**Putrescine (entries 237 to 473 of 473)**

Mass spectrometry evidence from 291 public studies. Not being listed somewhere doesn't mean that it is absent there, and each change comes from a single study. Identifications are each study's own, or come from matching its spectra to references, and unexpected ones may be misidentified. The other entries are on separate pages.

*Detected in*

  blood CD8+ T cells (Mus musculus) | 1 study
  spleen and lymph node CD8+ T cells (Mus musculus) | 1 study
  cecal contents (Mus musculus with Eggerthella lenta) | 1 study
  large intestine contents (Mus musculus) | 1 study
  large intestine contents (Mus musculus with Eggerthella lenta) | 1 study
  small intestine contents (Mus musculus with Eggerthella lenta) | 1 study
  cultured kidney cells (Mus musculus) | 1 study
  colon mucosa (Mus musculus) | 1 study
  CAR-T cells (Mus musculus) | 1 study
  microglia (Mus musculus) | 1 study
  stomach contents (Mus musculus) | 1 study
  proximal small intestine contents (Mus musculus) | 1 study
  amygdala (Mus musculus) | 1 study
  bone marrow-derived macrophages (Mus musculus with Escherichia coli) | 1 study
  3T3-L1 cells (Mus musculus) | 1 study
  CD4+ T cells (Mus musculus) | 1 study
  portal vein plasma (Mus musculus) | 1 study
  T cells (Mus musculus) | 1 study
  edible part (Musa acuminata) | 1 study
  leaf (Nicotiana tabacum) | 1 study
  leaf (Nicotiana tabacum with Cucumber mosaic virus) | 1 study
  blood serum (Oncorhynchus mykiss) | 1 study
  skeletal muscle (Oryctolagus cuniculus) | 1 study
  leaf (Oryza sativa) | 1 study
  caryopsis (Oryza sativa) | 1 study
  whole plant (Oryza sativa) | 1 study
  rumen fluid (Ovis aries) | 1 study
  leaf (Panicum maximum) | 1 study
  fruit (Phoenix dactylifera) | 1 study
  leaf (Populus tremula x Populus tremuloides) | 1 study
  edible part (Prunus persica) | 1 study
  brain (Rattus norvegicus) | 1 study
  duodenum (Rattus norvegicus) | 1 study
  ileum (Rattus norvegicus) | 1 study
  amniotic fluid (Rattus norvegicus) | 1 study
  cecum (Rattus norvegicus) | 1 study
  esophageal epithelium (Rattus norvegicus) | 1 study
  blood plasma (Rattus norvegicus) | 1 study
  cortex (Rattus norvegicus) | 1 study
  hypothalamus (Rattus norvegicus) | 1 study
  gastrocnemius muscle (Rattus norvegicus) | 1 study
  skeletal muscle (vastus lateralis) (Rattus norvegicus) | 1 study
  heart (Rattus norvegicus) | 1 study
  kidney (Rattus norvegicus) | 1 study
  adrenal gland (Rattus norvegicus) | 1 study
  colon (Rattus norvegicus) | 1 study
  spleen (Rattus norvegicus) | 1 study
  ovary (Rattus norvegicus) | 1 study
  lung (Rattus norvegicus) | 1 study
  small intestine (Rattus norvegicus) | 1 study
  brown adipose tissue (Rattus norvegicus) | 1 study
  white adipose tissue (Rattus norvegicus) | 1 study
  vena cava (Rattus norvegicus) | 1 study
  cultured cells (Salmonella enterica subsp. enterica serovar Typhimurium) | 1 study
  ovary (Solanum lycopersicum) | 1 study
  edible part (Solanum lycopersicum) | 1 study
  fruit (Solanum lycopersicum) | 1 study
  edible part (Spinacia oleracea) | 1 study
  cultured cells (Staphylococcus aureus) | 1 study
  cultured cells (Streptococcus gordonii) | 1 study
  cultured cells (Streptococcus oralis) | 1 study
  liver (Sus scrofa) | 1 study
  flag leaf (Triticum aestivum) | 1 study
  cultured cells (Veillonella parvula) | 1 study
  cultured cells (Vibrio cholerae) | 1 study
  seed (Vigna unguiculata) | 1 study
  wine (Vitis vinifera) | 1 study
  tadpole (Xenopus tropicalis) | 1 study
  tail (Xenopus tropicalis) | 1 study
  whole tadpole (Xenopus tropicalis) | 1 study
  edible part (Zea mays) | 1 study
  kernel (Zea mays) | 1 study
  gut (microbial community with Mus musculus) | 1 study
  small intestine contents (microbial community with Mus musculus) | 1 study
  cecal contents (microbial community with Mus musculus) | 1 study
  feces (microbial community with Canis lupus familiaris) | 1 study
  small intestine lumen (microbial community with Homo sapiens) | 1 study
  stool (microbial community with Homo sapiens) | 1 study
  cultured cells (microbial community) | 1 study

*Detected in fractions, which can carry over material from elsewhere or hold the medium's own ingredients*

  skeletal muscle, mitochondrial matrix (Mus musculus) | 2 studies
  skeletal muscle, extramitochondrial buffer (Mus musculus) | 2 studies
  HL-1 cells, culture medium (Mus musculus) | 2 studies
  cultured cells, culture medium (Escherichia coli) | 1 study
  endometrial mesenchymal stem cells, culture medium (Homo sapiens) | 1 study
  HT-29 cells, culture medium (Homo sapiens) | 1 study
  cardiac fibroblasts, culture medium (Homo sapiens) | 1 study
  skeletal muscle, mitochondria (Mus musculus) | 1 study
  C2C12 myotubes, culture medium (Mus musculus) | 1 study
  cultured cells, culture medium (Salmonella enterica) | 1 study
  HEC-1-A cells, culture medium (Streptococcus pyogenes with Homo sapiens) | 1 study
  cultured cells, culture medium (Veillonella parvula) | 1 study
  reactor water, culture medium (microbial community) | 1 study

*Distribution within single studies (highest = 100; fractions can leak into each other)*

  Mus musculus: olfactory bulb 100, pons 76, medulla 73, cerebellum 65, down to cerebral cortex 38

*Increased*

  MDI differentiation day 2 vs undifferentiated — mouse 3T3-L1 cells — 6x (n=3)
  ranolazine vs no ranolazine in vemurafenib-resistant cells — human A375 melanoma cells — 1.5x (n=4)
  Rickettsia parkeri infection (4 days) vs mock-infected — human A549 cells — 2.4x (n=5)
  60 min vs 0 min of insulin infusion, late fasting — blood plasma of fasting northern elephant seals — 2x (n=4)
  Plasmodium chabaudi infection vs uninfected — plasma of female NZO/HILtJ mice — 1.7x (n=10)
  LPS + IFN-gamma (18 h) vs untreated, in wild-type cells — bone marrow-derived macrophages from mice — 4x (n=4)
  LPS (24 h) vs untreated, in Nos2 knockout — mouse bone marrow-derived macrophages — 6.9x (n=5)
  live E. coli (18 h) vs untreated, wild type — bone marrow-derived macrophages differentiated in culture from mice — 7x (n=3)
  heat-killed E. coli (18 h) vs untreated, wild type — bone marrow-derived macrophages differentiated in culture from mice — 3.2x (n=3)
  killed Citrobacter rodentium (4 h) vs untreated — bone marrow-derived macrophages from mice — 19x (n=4)
  HIP human amylin transgenic vs wild type — brain of 1-year-old rats — 1.8x (n=10)
  Th17 conditions vs no added cytokines, wild type — in vitro differentiated CD4+ T cells from wild-type C57BL/6 mice — 1.9x (n=3)
  metronidazole vs placebo, both on high-fat diet — cecal contents of 129S1/SvImJ mice — 12x (n=4)
  vancomycin vs placebo, both on high-fat diet — cecal contents of 129S1/SvImJ mice — 3.1x (n=4)
  metronidazole vs placebo, both on high-fat diet — cecal contents of C57BL/6J mice — 6.6x (n=4)
  vancomycin vs placebo, both on high-fat diet — cecal contents of C57BL/6J mice — 8.9x (n=4)
  30 h after C. difficile challenge vs before challenge — cecal content of cefoperazone-treated adult C57BL/6 mice — 2x (n=7)
  DSS colitis (1.5% DSS for 5 days) vs control — cecal contents of C57BL/6 mice — 15x (n=5)
  five-member bacterial community vs germ-free — cecal contents of adult male Swiss Webster mice — 130x (n=9)
  six-member bacterial community vs germ-free — cecal contents of adult male Swiss Webster mice — 12x (n=9)
  conventional microbiota vs germ-free — cecal contents of adult male Swiss Webster mice — 5x (n=3)
  Citrobacter portucalensis mono-colonization vs germ-free — cecal contents of adult male Swiss Webster mice — 28x (n=8); this study has 2 more such comparisons
  36 °C vs 22 °C ambient temperature for 7 days — cecal contents of mice — 2x (n=10)
  antibiotic cocktail vs none, after RYGB surgery — cecum of male Wistar IGS rats — 14x (n=8)
  fiber-rich vs fiber-free diet, both colonized with 14SM — cecal contents of BALB/c mice colonized with a 14-member synthetic human gut microbiota — 1.8x (n=4)
  14SM colonization vs germ-free, both on fiber-free diet — cecal contents of BALB/c mice colonized with a 14-member synthetic human gut microbiota vs cecal contents of germ-free BALB/c mice — 10x (n=4)
  14SM colonization vs germ-free, both on fiber-rich diet — cecal contents of BALB/c mice colonized with a 14-member synthetic human gut microbiota vs cecal contents of germ-free BALB/c mice — 12x (n=4)
  11 Gy irradiation vs not irradiated, both after saline infusion — colon of mice — 4.5x (n=4)
  LPM virulence-inducing medium (4 h) vs LB rich medium — Salmonella Typhimurium ATCC 14028 cells grown in Luria-Bertani medium — 2.5x (n=3)
  LPM virulence-inducing medium (20 h) vs LB rich medium — Salmonella Typhimurium ATCC 14028 cells grown in Luria-Bertani medium — 2.1x (n=3)
  concanamycin A vs DMSO, wild-type — Saccharomyces cerevisiae cells grown in YPAD medium — 1.8x (n=4)
  rapamycin vs DMSO, wild-type — Saccharomyces cerevisiae cells grown in YPAD medium — 3.3x (n=4)
  rapamycin vs DMSO, gem1 knockout — Saccharomyces cerevisiae cells grown in YPAD medium — 3.1x (n=4)
  concanamycin A vs DMSO, vps27 knockout — Saccharomyces cerevisiae cells grown in SD medium with leucine — 11x (n=4)
  48 h vs 6 h of growth in CHG medium — anaerobic liquid cultures of Fusobacterium nucleatum (cells and medium) — 4.3x (n=3)
  48 h vs 6 h of growth in Gifu medium — anaerobic liquid cultures of Fusobacterium nucleatum (cells and medium) — 2.1x (n=3)
  48 h vs 6 h of growth in Mega medium — anaerobic liquid cultures of Fusobacterium nucleatum (cells and medium) — 3.5x (n=3)
  Escherichia coli colonization vs germ-free — feces of germ-free C57BL/6 mice — 11x (n=3)
  Crohn's disease vs non-IBD controls — human stool samples — 2.6x (n=56)
  day 6 vs day -1 in sham-dosed controls — feces of weaned piglets — 270x (n=4)
  conventional microbiota vs germ-free — feces of adult male Swiss Webster mice — 13x (n=3)
  Citrobacter portucalensis mono-colonization vs germ-free — feces of adult male Swiss Webster mice — 26x (n=8)
  six-member bacterial community vs germ-free — feces of adult male Swiss Webster mice — 29x (n=3)
  Bacteroides thetaiotaomicron mono-colonization vs germ-free — feces of adult male Swiss Webster mice — 6.1x (n=4)
  Clostridium sporogenes mono-colonization vs germ-free — feces of adult male Swiss Webster mice — 58x (n=4)
  8 Gy irradiation vs not irradiated, both after saline infusion — stool of mice — 9.6x (n=4)
  age 24 months vs birth — feces of infants and young children — 3.9x (n=40)
  Altered Schaedler flora colonization vs germ-free — feces of adult male C57BL/6 mice — 2.2x (n=6)
  white-fleshed vs orange-fleshed cultivars — fruit flesh of loquat cultivars — 2.5x (n=7)
  7 days hindlimb immobilization vs control — gastrocnemius muscle of 11-week-old male C57BL/6J mice — 33x (n=4)
  FoxO1 transgenic vs wild type — gastrocnemius muscle of 11-week-old male C57BL/6J mice — 3.8x (n=4)
  48 h fasting vs control — gastrocnemius muscle of 4-month-old male C57BL/6J mice — 2.1x (n=4)
  Lewis lung carcinoma tumor-bearing vs control — gastrocnemius muscle of 4-month-old male C57BL/6J mice — 2.2x (n=4)
  11-day hindlimb immobilization vs control — gastrocnemius muscle of 4-month-old male FoxO1,3,4flox/flox mice — 1.8x (n=4)
  11-day hindlimb immobilization vs control, in FoxO1,3,4 triple-knockout mice — gastrocnemius muscle of 4-month-old male muscle-specific FoxO1,3,4 triple-knockout mice — 1.9x (n=4)
  KPC tumor-bearing vs saline control, young mice — gastrocnemius muscle of young (8-week-old) male mice — 4.5x (n=5)
  glial Ak1 knockdown vs control — heads of adult Drosophila melanogaster — 2.3x (n=3)
  glial Ak1 knockdown vs no knockdown, both with neuronal alpha-synuclein — heads of adult Drosophila melanogaster — 2.3x (n=3)
  transverse aortic constriction vs sham surgery, both on vehicle — heart tissue of mice — 3.8x (n=4)
  Rev-erbα/β cardiomyocyte knockout vs wild type, both on chow diet — heart ventricle of male mice — 2.4x (n=3)
  Rev-erbα/β cardiomyocyte knockout vs wild type, both on high-fat high-sucrose diet — heart ventricle of male mice — 2.7x (n=3)
  bupropion vs no drug, both in 30 mM glucose — Schwann cells derived from human pluripotent stem cells — 3.4x (n=4)
  200 nM Bxa protein vs buffer control — culture medium of human HT-29 cells — 1.7x (n=3)
  day 1 vs day 7 after birth — liver of C57BL/6 mice — 2.3x (n=3)
  11 Gy irradiation vs no irradiation, both after saline infusion — liver of adult mice — 3.1x (n=4)
  iron dextran infusion vs saline infusion, without irradiation — liver of adult mice — 2.6x (n=4)
  acute 5% CCl4 vs olive oil control — liver of mice — 1.8x (n=6)
  intermittent fasting vs ad libitum feeding, in wild-type mice — liver of adult mice — 4.3x (n=4)
  intermittent fasting vs ad libitum feeding, in Tbx3 knockout mice — liver of adult mice — 2.6x (n=3)
  CSF1-Fc vs saline, both fed — liver of adult male C57BL/6J mice — 11x (n=4)
  CSF1-Fc vs saline, both after 24 h fast — liver of adult male C57BL/6J mice — 36x (n=4)
  Pnpla7 knockout vs wild type — liver of 6-week-old C57BL/6N mice — 7.5x (n=5)
  ozone (2 ppm, 3 h) vs room air in WT mice — lungs of 10-week-old female WT C57BL/6J mice — 2.2x (n=8)
  ozone (2 ppm, 3 h) vs room air in db/db mice — lungs of 10-week-old female db/db mice — 1.7x (n=8)
  ischemic acute kidney injury (24 h) vs sham surgery (24 h) — lung of adult male C57BL/6 mice — 3x (n=10)
  homocysteine medium (48 h) vs methionine medium — human MDA-MB-468 breast cancer cells — 3.3x (n=4)
  melanized pupae vs red-eye pupae — whole pupae of the alfalfa leafcutting bee Megachile rotundata — 2.9x (n=20)
  monocrotaline with vehicle vs control — right ventricular free wall of adult male rats — 4.4x (n=10)
  35 °C vs 25 °C germination, both dark and 80% water — seeds of cowpea (Vigna unguiculata) — 2.1x (n=3)
  Ky-2 plus NaCl vs NaCl alone, 10 h — whole seedlings of Arabidopsis thaliana Col-0 grown in liquid culture — 1.6x (n=6)
  20 min vs 0 min of incubation with 2.4 µM palmitic acid — mitochondria isolated from skeletal muscle of female C57BL/6J mice, incubated in vitro with substrates — 2.3x (n=5)
  20 min vs 0 min of incubation with 9.6 µM palmitic acid — mitochondria isolated from skeletal muscle of female C57BL/6J mice, incubated in vitro with substrates — 2.2x (n=5)
  10 Gy irradiation vs not irradiated, both saline-infused — spleen of mice — 1.7x (n=4)
  11 Gy irradiation vs not irradiated, both saline-infused — spleen of mice — 1.8x (n=4)
  9 Gy irradiation vs not irradiated, both iron-infused — spleen of mice — 2.9x (n=5)
  10 Gy irradiation vs not irradiated, both iron-infused — spleen of mice — 3.1x (n=5)
  11 Gy irradiation vs not irradiated, both iron-infused — spleen of mice — 1.9x (n=5)
  cows with metritis vs matched cows without metritis, on the day of metritis diagnosis — uterine fluid of Holstein dairy cows — 2.6x (n=52)
  males vs females, both 5 days old — whole adult Drosophila melanogaster flies — 3.4x (n=3)

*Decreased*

  MDI differentiation day 8 vs undifferentiated — mouse 3T3-L1 cells — 4.1x (n=3)
  Idh3b siRNA vs control siRNA, day 7 of differentiation — mouse 3T3-L1 cells — 3.9x (n=3)
  LCT-MCT ketogenic diet vs control diet — plasma of mice bearing WM3311 human melanoma xenografts — 1.8x (n=10)
  moderate COVID-19 vs SARS-CoV-2 negative — serum of patients tested for SARS-CoV-2 — 4.1x (n=15)
  STZ plus high-fat diet (STAM) vs control at 7 weeks of age — serum of male C57BL/6 STAM-model mice at 7 weeks of age — 3x (n=5)
  heat-killed vs live E. coli (18 h), wild type — bone marrow-derived macrophages differentiated in culture from mice — 2.2x (n=7)
  streptomycin treatment vs untreated — cecal contents of adult C57BL/6 mice — 7.6x (n=4)
  high-fat diet (placebo water) vs chow diet — cecal contents of C57BL/6J mice — 11x (n=3)
  4 °C vs 22 °C ambient temperature for 7 days — cecal contents of mice — 2x (n=10)
  VISA mutant 3 vs parent strain MM66 — cells of Staphylococcus aureus hVISA strain MM66 — 1.8x (n=3)
  ridA mutant vs wild type, both in minimal medium — Salmonella enterica serovar Typhimurium LT2 cells — 1.5x (n=10)
  4 h methionine removal vs 0 h (methionine-supplemented) — met6 knockout Saccharomyces cerevisiae CEN.PK cells — 2.8x (n=3)
  15 h methionine removal vs 0 h (methionine-supplemented) — met6 knockout Saccharomyces cerevisiae CEN.PK cells — 5.7x (n=3)
  4 h after SAM withdrawal vs 0 h — SAM1 SAM2 double-knockout Saccharomyces cerevisiae cells (CEN.PK) — 2.8x (n=3)
  37 °C vs 30 °C growth temperature — co-culture of Lentilactobacillus kefiri and Lactobacillus kefiranofaciens cells grown in MRS medium — 1.8x (n=10)
  48 h vs 6 h of growth in BHI-R medium — anaerobic liquid cultures of Eggerthella lenta (cells and medium) — 2.6x (n=3)
  48 h vs 6 h of growth in CHG-R medium — anaerobic liquid cultures of Eggerthella lenta (cells and medium) — 2x (n=3)
  48 h vs 6 h of growth in Mega-R medium — anaerobic liquid cultures of Eggerthella lenta (cells and medium) — 2x (n=3)
  clindamycin with placebo (days 26-28) vs baseline — feces of healthy adult domestic shorthair cats — 6.7x (n=8)
  11 Gy irradiation vs not irradiated, both after iron dextran infusion — stool of mice — 2.6x (n=4)
  week 4 vs week 1 after diagnosis — stool of people with primary Clostridioides difficile infection — 4.3x (n=36)
  14 months vs 6 months of age — feces of children — 2.5x (n=192)
  high temperature vs control temperature, 7 days — flag leaves of bread wheat cultivar Sonalika — 6.2x (n=6)
  8 days vs 0 days of storage, water control — fruit of apricot cultivar Chuanzhihong stored at 25 °C — 1.9x (n=3)
  UQCRC1 knockout vs wild type — human HEK293T cells — 2.3x (n=6)
  1000 nM methotrexate (24 h) vs vehicle — human K562 cells — 1.5x (n=10)
  involution day 4 vs lactation day 10 — liver of female rats — 2x (n=4)
  involution day 8 vs lactation day 10 — liver of female rats — 2.5x (n=5)
  day 14 vs day 7 after birth — liver of C57BL/6 mice — 4.7x (n=5)
  day 28 vs day 7 after birth — liver of C57BL/6 mice — 11x (n=5)
  maturity period vs expansion period — mother bulbs of field-grown Corydalis yanhusuo — 2.1x (n=3)
  7 Gy irradiation vs not irradiated, after saline infusion — red blood cells of mice — 2.4x (n=4)
  8 Gy irradiation vs not irradiated, after saline infusion — red blood cells of mice — 2.3x (n=4)
  9 Gy irradiation vs not irradiated, after saline infusion — red blood cells of mice — 3.1x (n=4)
  10 Gy irradiation vs not irradiated, after saline infusion — red blood cells of mice — 3.1x (n=4); this study has 5 more such comparisons
  SC144 vs vehicle, both in monocrotaline rats — right ventricular free wall of adult male rats — 3.4x (n=10)
  nitrogen deficiency vs nitrogen sufficient, both well watered — shoots of Arabidopsis thaliana accession Col-0 — 2.9x (n=6)
  nitrogen deficiency vs nitrogen sufficient, both well watered — shoots of Arabidopsis thaliana accession Bur-0 — 2.7x (n=7)
  combined drought and nitrogen deficiency vs well watered nitrogen sufficient — shoots of Arabidopsis thaliana accession Bur-0 — 2x (n=7)
  nitrogen deficiency vs nitrogen sufficient, both well watered — shoots of Arabidopsis thaliana accession Cvi-0 — 3.1x (n=7)
  combined drought and nitrogen deficiency vs well watered nitrogen sufficient — shoots of Arabidopsis thaliana accession Cvi-0 — 2.3x (n=8)
  streptomycin treatment vs untreated — lower small intestine contents of adult C57BL/6 mice — 12x (n=4)
  maturity period vs expansion period — son bulbs of field-grown Corydalis yanhusuo — 5.8x (n=3)
  SCAP knockout vs wild type, anti-CD40 24 h — splenic B cells isolated from mice — 2.2x (n=4)
  E8I-Cre ATF4 transgene expression vs no-Cre control — CD3/CD28-activated OT-1 T cells from mouse splenocytes — 2.4x (n=4)
  conventional microbiota vs germ-free — urine of adult male Swiss Webster mice — 1.6x (n=3)

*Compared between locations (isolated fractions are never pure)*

  portal vein plasma vs cardiac plasma, both on chow diet — Mus musculus blood plasma — 1.7x lower (n=8)
  colon vs ileum — intestinal contents of healthy adult dogs — 18x higher (n=6)
  galea vs brain, day 3 post-infection — Mus musculus tissue homogenate supernatant — 1.5x lower (n=5)
  ileum vs duodenum — intestinal contents of healthy adult dogs — 15x higher (n=6)
  olfactory bulb vs cerebral cortex — brain regions of 92-week-old wild-type C57BL/6N mice — 2.2x higher (n=15)
  portal vein vs cardiac plasma, C57BL/6J mice — Mus musculus — 2.2x lower (n=6)
  portal vein vs cardiac plasma, 129S1 mice — Mus musculus — 1.8x lower (n=6)
  portal vein vs cardiac plasma, 129S6 mice — Mus musculus — 1.6x lower (n=6)
  son bulb vs mother bulb, expansion period — Corydalis yanhusuo — 2.3x higher (n=3)